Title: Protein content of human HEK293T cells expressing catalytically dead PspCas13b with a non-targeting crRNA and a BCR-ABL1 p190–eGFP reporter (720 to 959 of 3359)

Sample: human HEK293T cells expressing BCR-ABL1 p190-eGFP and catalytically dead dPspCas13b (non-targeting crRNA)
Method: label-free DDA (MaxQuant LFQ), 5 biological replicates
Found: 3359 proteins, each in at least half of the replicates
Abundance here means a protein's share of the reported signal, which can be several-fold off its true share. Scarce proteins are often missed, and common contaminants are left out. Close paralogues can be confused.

gene name	protein name	abundance (%)
CPSF6	Cleavage and polyadenylation specificity factor subunit 6	0.02
VBP1	Prefoldin subunit 3	0.02
MRPS22	Small ribosomal subunit protein mS22	0.02
CYC1	Cytochrome c1, heme protein, mitochondrial	0.02
AIMP1	Aminoacyl tRNA synthase complex-interacting multifunctional protein 1	0.02
PFDN2	Prefoldin subunit 2	0.019
PDHB	Pyruvate dehydrogenase E1 component subunit beta, mitochondrial	0.019
MTHFD1L	Monofunctional C1-tetrahydrofolate synthase, mitochondrial	0.019
RAB5C	Ras-related protein Rab-5C	0.019
NOP56	Nucleolar protein 56	0.019
MCM2	DNA replication licensing factor MCM2	0.019
MYL6	Myosin light polypeptide 6	0.019
ETFB	Electron transfer flavoprotein subunit beta	0.019
PSMC4	26S proteasome regulatory subunit 6B	0.019
TRA2A	Transformer-2 protein homolog alpha	0.019
PPP6C	Serine/threonine-protein phosphatase 6 catalytic subunit	0.019
CAP1	Adenylyl cyclase-associated protein 1	0.019
PSMD13	26S proteasome non-ATPase regulatory subunit 13	0.019
ACAT2	Acetyl-CoA acetyltransferase, cytosolic	0.019
EDF1	Endothelial differentiation-related factor 1	0.019
USP5	Ubiquitin carboxyl-terminal hydrolase 5	0.019
GNAI2	Guanine nucleotide-binding protein G(i) subunit alpha-2	0.019
PTMA	Prothymosin alpha	0.019
NDUFA13	NADH dehydrogenase [ubiquinone] 1 alpha subcomplex subunit 13	0.019
PHF6	PHD finger protein 6	0.019
RTRAF	RNA transcription, translation and transport factor protein	0.019
IMMT	MICOS complex subunit MIC60	0.019
EIF5	Eukaryotic translation initiation factor 5	0.019
EIF4E	Eukaryotic translation initiation factor 4E	0.019
LMNB2	Lamin-B2	0.018
CAPRIN1	Caprin-1	0.018
RNPS1	RNA-binding protein with serine-rich domain 1	0.018
PPP2CA	Serine/threonine-protein phosphatase 2A catalytic subunit alpha isoform	0.018
DAZAP1	DAZ-associated protein 1	0.018
CYB5B	Cytochrome b5 type B	0.018
PRPF31	U4/U6 small nuclear ribonucleoprotein Prp31	0.018
SLC25A1	Tricarboxylate transport protein, mitochondrial	0.018
PRPS2	Ribose-phosphate pyrophosphokinase 2	0.018
FLNB	Filamin-B	0.018
PSMC6	26S proteasome regulatory subunit 10B	0.018
MYL12A/MYL12B/MYL9	Myosin regulatory light chain 12A	0.018
ARPC1A	Actin related protein 2/3 complex subunit 1A	0.018
HMBS	Porphobilinogen deaminase	0.018
ACTR3	Actin-related protein 3	0.018
UQCRFS1/UQCRFS1P1	Cytochrome b-c1 complex subunit Rieske, mitochondrial	0.018
PSMC3	26S proteasome regulatory subunit 6A	0.018
SEPTIN7	Septin-7	0.018
ETF1	Eukaryotic peptide chain release factor subunit 1	0.018
MMS19	MMS19 nucleotide excision repair protein homolog	0.018
VRK1	Serine/threonine-protein kinase VRK1	0.018
GSPT1	Eukaryotic peptide chain release factor GTP-binding subunit ERF3A	0.018
PSMD10	26S proteasome non-ATPase regulatory subunit 10	0.018
EIF2S1	Eukaryotic translation initiation factor 2 subunit 1	0.018
RPA1	Replication protein A 70 kDa DNA-binding subunit	0.018
FAF2	FAS-associated factor 2	0.018
CRKL	Crk-like protein	0.018
ATP6V1A	V-type proton ATPase catalytic subunit A	0.018
WDR1	WD repeat-containing protein 1	0.018
SF1	Splicing factor 1	0.018
SAP18	Histone deacetylase complex subunit SAP18	0.018
RO60	RNA-binding protein RO60	0.017
NDUFA10	NADH dehydrogenase [ubiquinone] 1 alpha subcomplex subunit 10, mitochondrial	0.017
MTCH2	Mitochondrial carrier homolog 2	0.017
RCN1	Reticulocalbin-1	0.017
DKC1	H/ACA ribonucleoprotein complex subunit DKC1	0.017
MCM5	DNA replication licensing factor MCM5	0.017
MCM4	DNA replication licensing factor MCM4	0.017
SF3B6	Splicing factor 3B subunit 6	0.017
PSMD3	26S proteasome non-ATPase regulatory subunit 3	0.017
MYH10	Myosin-10	0.017
ERP44	Endoplasmic reticulum resident protein 44	0.017
GAR1	H/ACA ribonucleoprotein complex subunit 1	0.017
HDHD5	Haloacid dehalogenase-like hydrolase domain-containing 5	0.017
WDR77	Methylosome protein WDR77	0.017
COMT	Catechol O-methyltransferase	0.017
BTF3L4	Transcription factor BTF3 homolog 4	0.017
DDX39A	ATP-dependent RNA helicase DDX39A	0.017
PNPT1	Polyribonucleotide nucleotidyltransferase 1, mitochondrial	0.017
SLC25A11	Mitochondrial 2-oxoglutarate/malate carrier protein	0.017
SMARCC1	SWI/SNF complex subunit SMARCC1	0.017
EIF2S2	Eukaryotic translation initiation factor 2 subunit 2	0.017
PDLIM1	PDZ and LIM domain protein 1	0.017
TACO1	Translational activator of cytochrome c oxidase 1	0.017
CSNK2B	Casein kinase II subunit beta	0.017
PSMD4	26S proteasome non-ATPase regulatory subunit 4	0.017
AGK	Acylglycerol kinase, mitochondrial	0.017
HDLBP	Vigilin	0.017
FAM162A	Protein FAM162A	0.017
NPM3	Nucleoplasmin-3	0.017
ALDH7A1	Alpha-aminoadipic semialdehyde dehydrogenase	0.017
RPRD1A	Regulation of nuclear pre-mRNA domain-containing protein 1A	0.017
MCM3	DNA replication licensing factor MCM3	0.017
UBE2V1	Ubiquitin-conjugating enzyme E2 variant 1	0.017
SNRPC	U1 small nuclear ribonucleoprotein C	0.017
ALDH1B1	Aldehyde dehydrogenase X, mitochondrial	0.017
NAP1L4	Nucleosome assembly protein 1-like 4	0.017
UBAP2L	Ubiquitin-associated protein 2-like	0.017
DLAT	Dihydrolipoyllysine-residue acetyltransferase component of pyruvate dehydrogenase complex, mitochondrial	0.017
DSG2	Desmoglein-2	0.017
COPA	Coatomer subunit alpha	0.017
TIMM44	Mitochondrial import inner membrane translocase subunit TIM44	0.017
SF3A1	Splicing factor 3A subunit 1	0.017
COPB2	Coatomer subunit beta'	0.017
FARSB	Phenylalanine--tRNA ligase beta subunit	0.017
NDUFA8	NADH dehydrogenase [ubiquinone] 1 alpha subcomplex subunit 8	0.017
PSMB7	Proteasome subunit beta type-7	0.016
POLR2A	DNA-directed RNA polymerase II subunit RPB1	0.016
TMX1	Thioredoxin-related transmembrane protein 1	0.016
NUP205	Nuclear pore complex protein Nup205	0.016
PSMD2	26S proteasome non-ATPase regulatory subunit 2	0.016
ECI1	Enoyl-CoA delta isomerase 1, mitochondrial	0.016
XRN2	5'-3' exoribonuclease 2	0.016
MRPS2	Small ribosomal subunit protein uS2m	0.016
NOC3L	Nucleolar complex protein 3 homolog	0.016
RBM4	RNA-binding protein 4	0.016
EEF1E1	Eukaryotic translation elongation factor 1 epsilon-1	0.016
H1-3	Histone H1.3	0.016
CDS2	Phosphatidate cytidylyltransferase 2	0.016
MTX2	Metaxin-2	0.016
SDHB	Succinate dehydrogenase [ubiquinone] iron-sulfur subunit, mitochondrial	0.016
NDUFA5	NADH dehydrogenase [ubiquinone] 1 alpha subcomplex subunit 5	0.016
PPIF	Peptidyl-prolyl cis-trans isomerase F, mitochondrial	0.016
DPP9	Dipeptidyl peptidase 9	0.016
CLIC4	Chloride intracellular channel protein 4	0.016
DHX16	Pre-mRNA-splicing factor ATP-dependent RNA helicase DHX16	0.016
EIF3M	Eukaryotic translation initiation factor 3 subunit M	0.016
GRPEL1	GrpE protein homolog 1, mitochondrial	0.016
NAXE	NAD(P)H-hydrate epimerase	0.016
AK4	Adenylate kinase 4, mitochondrial	0.016
COPS3	COP9 signalosome complex subunit 3	0.016
LMAN2	Vesicular integral-membrane protein VIP36	0.016
ATXN10	Ataxin-10	0.016
ALDH2	Aldehyde dehydrogenase, mitochondrial	0.016
TNPO1	Transportin-1	0.016
PYCR1	Pyrroline-5-carboxylate reductase 1, mitochondrial	0.016
PHF5A	PHD finger-like domain-containing protein 5A	0.016
ATAD3A	ATPase family AAA domain-containing protein 3A	0.016
ABCD3	ATP-binding cassette sub-family D member 3	0.016
ARPC2	Actin-related protein 2/3 complex subunit 2	0.016
BUB3	Mitotic checkpoint protein BUB3	0.016
LSM2	U6 snRNA-associated Sm-like protein LSm2	0.016
HNRNPUL2	Heterogeneous nuclear ribonucleoprotein U-like protein 2	0.016
ALDH9A1	4-trimethylaminobutyraldehyde dehydrogenase	0.016
TMCO1	Calcium load-activated calcium channel	0.016
COTL1	Coactosin-like protein	0.016
AMOT	Angiomotin	0.016
NAA15	N-alpha-acetyltransferase 15, NatA auxiliary subunit	0.016
IPO7	Importin-7	0.016
DIAPH1	Protein diaphanous homolog 1	0.016
UBE2Q1	Ubiquitin-conjugating enzyme E2 Q1	0.015
PDAP1	28 kDa heat- and acid-stable phosphoprotein	0.015
ACOT13	Acyl-coenzyme A thioesterase 13	0.015
CHCHD2/CHCHD2P9	Coiled-coil-helix-coiled-coil-helix domain-containing protein 2	0.015
ELAC2	Zinc phosphodiesterase ELAC protein 2	0.015
PGM1	Phosphoglucomutase-1	0.015
GNB2	Guanine nucleotide-binding protein G(I)/G(S)/G(T) subunit beta-2	0.015
TIMM50	Mitochondrial import inner membrane translocase subunit TIM50	0.015
IDH3A	Isocitrate dehydrogenase [NAD] subunit alpha, mitochondrial	0.015
RBX1	E3 ubiquitin-protein ligase RBX1	0.015
FLNA	Filamin-A	0.015
GLS	Glutaminase kidney isoform, mitochondrial	0.015
IPO8	Importin-8	0.015
ATP2A2	Sarcoplasmic/endoplasmic reticulum calcium ATPase 2	0.015
FXR1	RNA-binding protein FXR1	0.015
PSMD8	26S proteasome non-ATPase regulatory subunit 8	0.015
SMC1A	Structural maintenance of chromosomes protein 1A	0.015
G6PD	Glucose-6-phosphate 1-dehydrogenase	0.015
LRRC40	Leucine-rich repeat-containing protein 40	0.015
MACROH2A2	Core histone macro-H2A.2	0.015
SEC11A	Signal peptidase complex catalytic subunit SEC11A	0.015
RPL7L1	Ribosomal protein uL30-like	0.015
CORO1C	Coronin-1C	0.015
CSTF2	Cleavage stimulation factor subunit 2	0.015
CKAP4	Cytoskeleton-associated protein 4	0.015
FHL1	Four and a half LIM domains protein 1	0.015
MAD2L1	Mitotic spindle assembly checkpoint protein MAD2A	0.015
MAPK1	Mitogen-activated protein kinase 1	0.015
EBNA1BP2	Probable rRNA-processing protein EBP2	0.015
CDK4	Cyclin-dependent kinase 4	0.015
UFC1	Ubiquitin-fold modifier-conjugating enzyme 1	0.015
FH	Fumarate hydratase, mitochondrial	0.015
GGCT	Gamma-glutamylcyclotransferase	0.015
ARPC4	Actin-related protein 2/3 complex subunit 4	0.015
LSM8	U6 snRNA-associated Sm-like protein LSm8	0.015
TYMS	Thymidylate synthase	0.015
NAT10	RNA cytidine acetyltransferase	0.015
TRIP13	Pachytene checkpoint protein 2 homolog	0.015
TOMM34	Mitochondrial import receptor subunit TOM34	0.015
CCDC124	Coiled-coil domain-containing protein 124	0.015
TIPRL	TIP41-like protein	0.015
QARS1	Glutamine--tRNA ligase	0.015
NUCKS1	Nuclear ubiquitous casein and cyclin-dependent kinase substrate 1	0.015
RAB2A	Ras-related protein Rab-2A	0.015
TFG	Protein TFG	0.014
SUCLG1	Succinate--CoA ligase [ADP/GDP-forming] subunit alpha, mitochondrial	0.014
THADA	tRNA (32-2'-O)-methyltransferase regulator THADA	0.014
ACTN1	Alpha-actinin-1	0.014
RPA3	Replication protein A 14 kDa subunit	0.014
EIF4G2	Eukaryotic translation initiation factor 4 gamma 2	0.014
MYDGF	Myeloid-derived growth factor	0.014
CENPV	Centromere protein V	0.014
PFKL	ATP-dependent 6-phosphofructokinase, liver type	0.014
ARPC5	Actin-related protein 2/3 complex subunit 5	0.014
NDUFS3	NADH dehydrogenase [ubiquinone] iron-sulfur protein 3, mitochondrial	0.014
SF3A2	Splicing factor 3A subunit 2	0.014
CTNNB1	Catenin beta-1	0.014
GNL3	Guanine nucleotide-binding protein-like 3	0.014
SEC61B	Protein transport protein Sec61 subunit beta	0.014
CFL2	Cofilin-2	0.014
DFFA	DNA fragmentation factor subunit alpha	0.014
ZNF207	BUB3-interacting and GLEBS motif-containing protein ZNF207	0.014
TFAM	Transcription factor A, mitochondrial	0.014
ATP5ME	ATP synthase F(0) complex subunit e, mitochondrial	0.014
GCN1	Stalled ribosome sensor GCN1	0.014
PSMC2	26S proteasome regulatory subunit 7	0.014
UQCRQ	Cytochrome b-c1 complex subunit 8	0.014
SMARCA5	SWI/SNF-related matrix-associated actin-dependent regulator of chromatin subfamily A member 5	0.014
VARS1	Valine--tRNA ligase	0.014
KCTD12	BTB/POZ domain-containing protein KCTD12	0.014
PPP5C	Serine/threonine-protein phosphatase 5	0.014
UMPS	Uridine 5'-monophosphate synthase	0.014
GRB2	Growth factor receptor-bound protein 2	0.014
PPA2	Inorganic pyrophosphatase 2, mitochondrial	0.014
AGO2	Protein argonaute-2	0.014
THOC3	THO complex subunit 3	0.014
LMAN1	Protein ERGIC-53	0.014
HSD17B12	Very-long-chain 3-oxoacyl-CoA reductase	0.014
ZRANB2	Zinc finger Ran-binding domain-containing protein 2	0.014
SOD2	Superoxide dismutase [Mn], mitochondrial	0.014
TXNL1	Thioredoxin-like protein 1	0.014
PWP1	Periodic tryptophan protein 1 homolog	0.014
CDK2	Cyclin-dependent kinase 2	0.014
SBDS	Ribosome maturation protein SBDS	0.014
PNN	Pinin	0.014
NARS1	Asparagine--tRNA ligase, cytoplasmic	0.014
ADSS2	Adenylosuccinate synthetase isozyme 2	0.014
HK1	Hexokinase-1	0.014
LYPLA1	Acyl-protein thioesterase 1	0.014
TMED9	Transmembrane emp24 domain-containing protein 9	0.014
HCFC1	Host cell factor 1	0.014